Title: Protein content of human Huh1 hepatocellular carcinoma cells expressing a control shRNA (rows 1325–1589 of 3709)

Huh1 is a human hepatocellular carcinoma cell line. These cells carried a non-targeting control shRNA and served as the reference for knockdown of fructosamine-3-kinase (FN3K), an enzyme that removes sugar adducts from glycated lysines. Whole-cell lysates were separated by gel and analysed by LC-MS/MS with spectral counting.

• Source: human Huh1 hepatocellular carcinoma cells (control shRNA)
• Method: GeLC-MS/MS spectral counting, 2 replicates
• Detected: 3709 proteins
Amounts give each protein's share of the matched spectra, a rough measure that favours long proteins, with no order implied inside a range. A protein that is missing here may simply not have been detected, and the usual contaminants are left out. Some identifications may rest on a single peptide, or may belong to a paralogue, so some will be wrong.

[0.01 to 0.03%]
• AADAC (Arylacetamide deacetylase) [P22760]
• AARS2 (Alanine--tRNA ligase, mitochondrial) [Q5JTZ9]
• ABCB6 (ATP-binding cassette sub-family B member 6) [Q9NP58]
• ABCF2 (ATP-binding cassette sub-family F member 2) [Q9UG63]
• ACOT2 (Acyl-coenzyme A thioesterase 2, mitochondrial) [P49753]
• ACY1 (Aminoacylase-1) [Q03154]
• ADSS2 (Adenylosuccinate synthetase isozyme 2) [P30520]
• AHCYL1 (S-adenosylhomocysteine hydrolase-like protein 1) [O43865]
• AIMP2 (Aminoacyl tRNA synthase complex-interacting multifunctional protein 2) [Q13155]
• ALDH9A1 (4-trimethylaminobutyraldehyde dehydrogenase) [P49189]
• ANP32E (Acidic leucine-rich nuclear phosphoprotein 32 family member E) [Q9BTT0]
• ANPEP (Aminopeptidase N) [P15144]
• ARL1 (ADP-ribosylation factor-like protein 1) [P40616]
• ARL6IP5 (PRA1 family protein 3) [O75915]
• ARL8A (ADP-ribosylation factor-like protein 8A) [Q96BM9]
• ARPC1B (Actin-related protein 2/3 complex subunit 1B) [O15143]
• ARPC4 (Actin-related protein 2/3 complex subunit 4) [P59998]
• ARPC5 (Actin-related protein 2/3 complex subunit 5) [O15511]
• ASL (Argininosuccinate lyase) [P04424]
• ATP13A1 (Endoplasmic reticulum transmembrane helix translocase) [Q9HD20]
• ATP2B3 (Plasma membrane calcium-transporting ATPase 3) [Q16720]
• ATP5MG (ATP synthase F(0) complex subunit g, mitochondrial) [O75964]
• BAIAP2L1 (BAR/IMD domain-containing adapter protein 2-like 1) [Q9UHR4]
• BAX (Apoptosis regulator BAX) [Q07812]
• BLMH (Bleomycin hydrolase) [Q13867]
• BPNT1 (3'(2'),5'-bisphosphate nucleotidase 1) [O95861]
• BUB3 (Mitotic checkpoint protein BUB3) [O43684]
• CAMK2D (Calcium/calmodulin-dependent protein kinase type II subunit delta) [Q13557]
• CBR3 (Carbonyl reductase [NADPH] 3) [O75828]
• CDK11B (Cyclin-dependent kinase 11B) [P21127]
• CDK4 (Cyclin-dependent kinase 4) [P11802]
• CENPF (Centromere protein F) [P49454]
• CERS2 (Ceramide synthase 2) [Q96G23]
• CES2 (Cocaine esterase) [O00748]
• CIAPIN1 (Anamorsin) [Q6FI81]
• CKMT1A (Creatine kinase U-type, mitochondrial) [P12532]
• CLNS1A (Methylosome subunit pICln) [P54105]
• CLPX (ATP-dependent clpX-like chaperone, mitochondrial) [O76031]
• CNBP (CCHC-type zinc finger nucleic acid binding protein) [P62633]
• COPS2 (COP9 signalosome complex subunit 2) [P61201]
• COPS4 (COP9 signalosome complex subunit 4) [Q9BT78]
• COPZ1 (Coatomer subunit zeta-1) [P61923]
• CORO1B (Coronin-1B) [Q9BR76]
• COX6C (Cytochrome c oxidase subunit 6C) [P09669]
• CPSF2 (Cleavage and polyadenylation specificity factor subunit 2) [Q9P2I0]
• CRAT (Carnitine O-acetyltransferase) [P43155]
• CSNK2A1 (Casein kinase II subunit alpha) [P68400]
• CTNNBL1 (Beta-catenin-like protein 1) [Q8WYA6]
• CTR9 (RNA polymerase-associated protein CTR9 homolog) [Q6PD62]
• CTSA (Lysosomal protective protein) [P10619]
• CUL2 (Cullin-2) [Q13617]
• CUL5 (Cullin-5) [Q93034]
• CYCS (Cytochrome c) [P99999]
• DAP3 (Small ribosomal subunit protein mS29) [P51398]
• DBNL (Drebrin-like protein) [Q9UJU6]
• DDC (Aromatic-L-amino-acid decarboxylase) [P20711]
• DDX19A (ATP-dependent RNA helicase DDX19A) [Q9NUU7]
• DDX27 (Probable ATP-dependent RNA helicase DDX27) [Q96GQ7]
• DDX50 (ATP-dependent RNA helicase DDX50) [Q9BQ39]
• DECR1 (2,4-dienoyl-CoA reductase [(3E)-enoyl-CoA-producing], mitochondrial) [Q16698]
• DHFR (Dihydrofolate reductase) [P00374]
• DHX36 (ATP-dependent DNA/RNA helicase DHX36) [Q9H2U1]
• DIAPH2 (Protein diaphanous homolog 2) [O60879]
• DLST (Dihydrolipoyllysine-residue succinyltransferase component of 2-oxoglutarate dehydrogenase complex, mitochondrial) [P36957]
• DNAJC8 (DnaJ homolog subfamily C member 8) [O75937]
• DNPEP (Aspartyl aminopeptidase) [Q9ULA0]
• DOCK7 (Dedicator of cytokinesis protein 7) [Q96N67]
• DPM1 (Dolichol-phosphate mannosyltransferase subunit 1) [O60762]
• DYNC1LI2 (Cytoplasmic dynein 1 light intermediate chain 2) [O43237]
• EEF1E1 (Eukaryotic translation elongation factor 1 epsilon-1) [O43324]
• EHD1 (EH domain-containing protein 1) [Q9H4M9]
• EHD4 (EH domain-containing protein 4) [Q9H223]
• EIF2A (Eukaryotic translation initiation factor 2A) [Q9BY44]
• EIF2B1 (Translation initiation factor eIF2B subunit alpha) [Q14232]
• EPS15 (Epidermal growth factor receptor substrate 15) [P42566]
• ERC1 (ELKS/Rab6-interacting/CAST family member 1) [Q8IUD2]
• ERLIN2 (Erlin-2) [O94905]
• ESF1 (ESF1 homolog) [Q9H501]
• EWSR1 (RNA-binding protein EWS) [Q01844]
• FAF2 (FAS-associated factor 2) [Q96CS3]
• FAH (Fumarylacetoacetase) [P16930]
• FAM213A (Redox-regulatory protein FAM213A) [F213A_HUMAN]
• FKBP1A (Peptidyl-prolyl cis-trans isomerase FKBP1A) [P62942]
• FXR1 (RNA-binding protein FXR1) [P51114]
• GALK1 (Galactokinase) [P51570]
• GALNT2 (Polypeptide N-acetylgalactosaminyltransferase 2) [Q10471]
• GBA (Glucosylceramidase) [GLCM_HUMAN]
• GGCT (Gamma-glutamylcyclotransferase) [O75223]
• GMFB (Glia maturation factor beta) [P60983]
• GNAI2 (Guanine nucleotide-binding protein G(i) subunit alpha-2) [P04899]
• GNL3 (Guanine nucleotide-binding protein-like 3) [Q9BVP2]
• GNPNAT1 (Glucosamine 6-phosphate N-acetyltransferase) [Q96EK6]
• GNS (N-acetylglucosamine-6-sulfatase) [P15586]
• GOLGA3 (Golgin subfamily A member 3) [Q08378]
• GRHPR (Glyoxylate reductase/hydroxypyruvate reductase) [Q9UBQ7]
• GTF3C4 (General transcription factor 3C polypeptide 4) [Q9UKN8]
• GYS1 (Glycogen [starch] synthase, muscle) [P13807]
• HBS1L (HBS1-like protein) [Q9Y450]
• HEXB (Beta-hexosaminidase subunit beta) [P07686]
• HIBCH (3-hydroxyisobutyryl-CoA hydrolase, mitochondrial) [Q6NVY1]
• HMGB2 (High mobility group protein B2) [P26583]
• HMOX1 (Heme oxygenase 1) [P09601]
• HNRNPA0 (Heterogeneous nuclear ribonucleoprotein A0) [Q13151]
• HNRNPCL2 (Heterogeneous nuclear ribonucleoprotein C-like 2) [B2RXH8]
• HNRNPCL3 (Heterogeneous nuclear ribonucleoprotein C-like 3) [B7ZW38]
• HSD17B2 (17-beta-hydroxysteroid dehydrogenase type 2) [P37059]
• IMPDH1 (Inosine-5'-monophosphate dehydrogenase 1) [P20839]
• INTS1 (Integrator complex subunit 1) [Q8N201]
• IPO8 (Importin-8) [O15397]
• ITCH (E3 ubiquitin-protein ligase Itchy homolog) [Q96J02]
• ITPA (Inosine triphosphate pyrophosphatase) [Q9BY32]
• KIF13B (Kinesin-like protein KIF13B) [Q9NQT8]
• KPNA1 (Importin subunit alpha-5) [P52294]
• KPNA3 (Importin subunit alpha-4) [O00505]
• KRT19 (Keratin, type I cytoskeletal 19) [P08727]
• LAMTOR1 (Ragulator complex protein LAMTOR1) [Q6IAA8]
• LAP3 (Cytosol aminopeptidase) [P28838]
• LIG1 (DNA ligase 1) [P18858]
• LIG3 (DNA ligase 3) [P49916]
• LIN7C (Protein lin-7 homolog C) [Q9NUP9]
• LSM4 (U6 snRNA-associated Sm-like protein LSm4) [Q9Y4Z0]
• LUC7L3 (Luc7-like protein 3) [O95232]
• MANF (Mesencephalic astrocyte-derived neurotrophic factor) [P55145]
• MAOA (Amine oxidase [flavin-containing] A) [P21397]
• MAP2K1 (Dual specificity mitogen-activated protein kinase kinase 1) [Q02750]
• MAP2K2 (Dual specificity mitogen-activated protein kinase kinase 2) [P36507]
• MAPK3 (Mitogen-activated protein kinase 3) [P27361]
• MAT2A (S-adenosylmethionine synthase isoform type-2) [P31153]
• MGLL (Monoglyceride lipase) [Q99685]
• MRE11 (Double-strand break repair protein MRE11) [P49959]
• MRPL11 (Large ribosomal subunit protein uL11m) [Q9Y3B7]
• MTAP (S-methyl-5'-thioadenosine phosphorylase) [Q13126]
• MTPN (Myotrophin) [P58546]
• MYL12A (Myosin regulatory light chain 12A) [P19105]
• NAA10 (N-alpha-acetyltransferase 10) [P41227]
• NAE1 (NEDD8-activating enzyme E1 regulatory subunit) [Q13564]
• NAP1L4 (Nucleosome assembly protein 1-like 4) [Q99733]
• NAPA (Alpha-soluble NSF attachment protein) [P54920]
• NCAPH (Condensin complex subunit 2) [Q15003]
• NDUFA12 (NADH dehydrogenase [ubiquinone] 1 alpha subcomplex subunit 12) [Q9UI09]
• NDUFA13 (NADH dehydrogenase [ubiquinone] 1 alpha subcomplex subunit 13) [Q9P0J0]
• NDUFA9 (NADH dehydrogenase [ubiquinone] 1 alpha subcomplex subunit 9, mitochondrial) [Q16795]
• NDUFS2 (NADH dehydrogenase [ubiquinone] iron-sulfur protein 2, mitochondrial) [O75306]
• NIPSNAP1 (Protein NipSnap homolog 1) [Q9BPW8]
• NIT2 (Omega-amidase NIT2) [Q9NQR4]
• NT5C2 (Cytosolic purine 5'-nucleotidase) [P49902]
• NT5DC1 (5'-nucleotidase domain-containing protein 1) [Q5TFE4]
• NUP85 (Nuclear pore complex protein Nup85) [Q9BW27]
• OAS3 (2'-5'-oligoadenylate synthase 3) [Q9Y6K5]
• OTUB1 (Ubiquitin thioesterase OTUB1) [Q96FW1]
• PAFAH1B1 (Platelet-activating factor acetylhydrolase IB subunit beta) [P43034]
• PAK1 (Serine/threonine-protein kinase PAK 1) [Q13153]
• PAPSS1 (Bifunctional 3'-phosphoadenosine 5'-phosphosulfate synthase 1) [O43252]
• PCK2 (Phosphoenolpyruvate carboxykinase [GTP], mitochondrial) [Q16822]
• PFDN5 (Prefoldin subunit 5) [Q99471]
• PFN2 (Profilin-2) [P35080]
• PGP (Glycerol-3-phosphate phosphatase) [A6NDG6]
• PGRMC2 (Membrane-associated progesterone receptor component 2) [O15173]
• PITPNA (Phosphatidylinositol transfer protein alpha isoform) [Q00169]
• PKN2 (Serine/threonine-protein kinase N2) [Q16513]
• PLCB3 (1-phosphatidylinositol 4,5-bisphosphate phosphodiesterase beta-3) [Q01970]
• PLOD2 (Procollagen-lysine,2-oxoglutarate 5-dioxygenase 2) [O00469]
• PMPCB (Mitochondrial-processing peptidase subunit beta) [O75439]
• PMVK (Phosphomevalonate kinase) [Q15126]
• PPP1R10 (Serine/threonine-protein phosphatase 1 regulatory subunit 10) [Q96QC0]
• PPP4R1 (Serine/threonine-protein phosphatase 4 regulatory subunit 1) [Q8TF05]
• PSMA8 (Proteasome subunit alpha type-7-like) [PSA7L_HUMAN]
• PSMD4 (26S proteasome non-ATPase regulatory subunit 4) [P55036]
• PSMD7 (26S proteasome non-ATPase regulatory subunit 7) [P51665]
• PSMD8 (26S proteasome non-ATPase regulatory subunit 8) [P48556]
• PSPC1 (Paraspeckle component 1) [Q8WXF1]
• PSPH (Phosphoserine phosphatase) [P78330]
• PTPN11 (Tyrosine-protein phosphatase non-receptor type 11) [Q06124]
• PTPN23 (Tyrosine-protein phosphatase non-receptor type 23) [Q9H3S7]
• QPRT (Nicotinate-nucleotide pyrophosphorylase [carboxylating]) [Q15274]
• RAB18 (Ras-related protein Rab-18) [Q9NP72]
• RAD21 (Double-strand-break repair protein rad21 homolog) [O60216]
• RAI14 (Ankycorbin) [Q9P0K7]
• RALY (RNA-binding protein Raly) [Q9UKM9]
• RANBP1 (Ran-specific GTPase-activating protein) [P43487]
• RAP1GDS1 (Rap1 GTPase-GDP dissociation stimulator 1) [P52306]
• RBM15 (RNA-binding protein 15) [Q96T37]
• RGPD1 (RANBP2-like and GRIP domain-containing protein 1) [P0DJD0]
• RGPD2 (RANBP2-like and GRIP domain-containing protein 2) [P0DJD1]
• RPL19 (Large ribosomal subunit protein eL19) [P84098]
• RPL36 (Large ribosomal subunit protein eL36) [Q9Y3U8]
• RPLP2 (Large ribosomal subunit protein P2) [P05387]
• RPRD1B (Regulation of nuclear pre-mRNA domain-containing protein 1B) [Q9NQG5]
• RPS21 (Small ribosomal subunit protein eS21) [P63220]
• SAMHD1 (Deoxynucleoside triphosphate triphosphohydrolase SAMHD1) [Q9Y3Z3]
• SART1 (U4/U6.U5 tri-snRNP-associated protein 1) [O43290]
• SCARB2 (Lysosome membrane protein 2) [Q14108]
• SCRIB (Protein scribble homolog) [Q14160]
• SCRN1 (Secernin-1) [Q12765]
• SEC13 (Protein SEC13 homolog) [P55735]
• SEC24B (Protein transport protein Sec24B) [O95487]
• SEC24D (Protein transport protein Sec24D) [O94855]
• SEC61A1 (Protein transport protein Sec61 subunit alpha isoform 1) [P61619]
• SERPINB6 (Serpin B6) [P35237]
• SET (Protein SET) [Q01105]
• SF3A2 (Splicing factor 3A subunit 2) [Q15428]
• SHMT1 (Serine hydroxymethyltransferase, cytosolic) [P34896]
• SKIV2L (Helicase SKI2W) [SKIV2_HUMAN]
• SKP1 (S-phase kinase-associated protein 1) [P63208]
• SLC25A1 (Tricarboxylate transport protein, mitochondrial) [P53007]
• SLC25A10 (Mitochondrial dicarboxylate carrier) [Q9UBX3]
• SMARCA2 (SWI/SNF-related matrix-associated actin-dependent regulator of chromatin subfamily A member 2) [P51531]
• SMG1 (Serine/threonine-protein kinase SMG1) [Q96Q15]
• SMS (Spermine synthase) [P52788]
• SNRPD3 (Small nuclear ribonucleoprotein Sm D3) [P62318]
• SNX12 (Sorting nexin-12) [Q9UMY4]
• SNX2 (Sorting nexin-2) [O60749]
• SPCS2 (Signal peptidase complex subunit 2) [Q15005]
• SPRYD4 (SPRY domain-containing protein 4) [Q8WW59]
• SRI (Sorcin) [P30626]
• SRPRA (Signal recognition particle receptor subunit alpha) [P08240]
• SRSF9 (Serine/arginine-rich splicing factor 9) [Q13242]
• ST13 (Hsc70-interacting protein) [P50502]
• STOM (Stomatin) [P27105]
• STRAP (Serine-threonine kinase receptor-associated protein) [Q9Y3F4]
• SULT1A2 (Sulfotransferase 1A2) [P50226]
• SUPT16H (FACT complex subunit SPT16) [Q9Y5B9]
• SUPV3L1 (ATP-dependent RNA helicase SUPV3L1, mitochondrial) [Q8IYB8]
• SWAP70 (Switch-associated protein 70) [Q9UH65]
• TACC2 (Transforming acidic coiled-coil-containing protein 2) [O95359]
• TAOK3 (Serine/threonine-protein kinase TAO3) [Q9H2K8]
• TBCA (Tubulin-specific chaperone A) [O75347]
• TBCB (Tubulin-folding cofactor B) [Q99426]
• TBCE (Tubulin-specific chaperone E) [Q15813]
• TCAF1 (TRPM8 channel-associated factor 1) [Q9Y4C2]
• TCEA1 (Transcription elongation factor A protein 1) [P23193]
• TFAM (Transcription factor A, mitochondrial) [Q00059]
• TLN2 (Talin-2) [Q9Y4G6]
• TM9SF3 (Transmembrane 9 superfamily member 3) [Q9HD45]
• TM9SF4 (Transmembrane 9 superfamily member 4) [Q92544]
• TMX1 (Thioredoxin-related transmembrane protein 1) [Q9H3N1]
• TOR1AIP2 (Torsin-1A-interacting protein 2) [Q8NFQ8]
• TRRAP (Transformation/transcription domain-associated protein) [Q9Y4A5]
• TSFM (Elongation factor Ts, mitochondrial) [P43897]
• TUBG1 (Tubulin gamma-1 chain) [P23258]
• TUBG2 (Tubulin gamma-2 chain) [Q9NRH3]
• TWF1 (Twinfilin-1) [Q12792]
• UAP1L1 (UDP-N-acetylhexosamine pyrophosphorylase-like protein 1) [Q3KQV9]
• UBAP2 (Ubiquitin-associated protein 2) [Q5T6F2]
• UBE2I (SUMO-conjugating enzyme UBC9) [P63279]
• UBE3A (Ubiquitin-protein ligase E3A) [Q05086]
• UBE3C (Ubiquitin-protein ligase E3C) [Q15386]
• UGP2 (UTP--glucose-1-phosphate uridylyltransferase) [Q16851]
• UGT1A4 (UDP-glucuronosyltransferase 1A4) [P22310]
• UMPS (Uridine 5'-monophosphate synthase) [P11172]
• UQCRFS1P1 (Putative cytochrome b-c1 complex subunit Rieske-like protein 1) [P0C7P4]
• USP39 (U4/U6.U5 tri-snRNP-associated protein 2) [SNUT2_HUMAN]
• USP47 (Ubiquitin carboxyl-terminal hydrolase 47) [Q96K76]
• VAPB (Vesicle-associated membrane protein-associated protein B/C) [O95292]
• VPS13A (Intermembrane lipid transfer protein VPS13A) [Q96RL7]
• VPS25 (Vacuolar protein-sorting-associated protein 25) [Q9BRG1]
• VPS26A (Vacuolar protein sorting-associated protein 26A) [O75436]
• VSNL1 (Visinin-like protein 1) [P62760]
• WARS1 (Tryptophan--tRNA ligase, cytoplasmic) [P23381]
• WASHC4 (WASH complex subunit 4) [Q2M389]
• WNK1 (Serine/threonine-protein kinase WNK1) [Q9H4A3]
• YLPM1 (YLP motif-containing protein 1) [P49750]
• ZC3H15 (Zinc finger CCCH domain-containing protein 15) [Q8WU90]
• ZFR (Zinc finger RNA-binding protein) [Q96KR1]
• ZW10 (Centromere/kinetochore protein zw10 homolog) [O43264]